## Sus scrofa Glycoprotein 2 (GP2)

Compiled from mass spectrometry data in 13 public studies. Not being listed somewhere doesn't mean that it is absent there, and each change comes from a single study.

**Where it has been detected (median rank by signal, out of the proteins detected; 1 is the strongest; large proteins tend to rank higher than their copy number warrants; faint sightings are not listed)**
pancreas: no. 8 of 6900 (1 study)
feces (microbial community with Sus scrofa domesticus): no. 28 of 160 (1 study)
sperm: no. 92 of 1700 (1 study)
sperm: no. 110 of 1500 (2 studies, 96 to 130)
blood plasma: no. 330 of 1000 (1 study)
blood serum: no. 190 of 320 (1 study)
anterior pituitary cells: no. 1700 of 6400 (1 study)
cecum: no. 1800 of 3500 (1 study)

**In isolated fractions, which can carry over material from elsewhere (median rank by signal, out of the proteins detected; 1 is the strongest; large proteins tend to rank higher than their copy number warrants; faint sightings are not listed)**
seminal plasma, extracellular vesicles: no. 40 of 1700 (3 studies, 15 to 100)
blood plasma, depleted of abundant proteins: no. 260 of 1100 (1 study)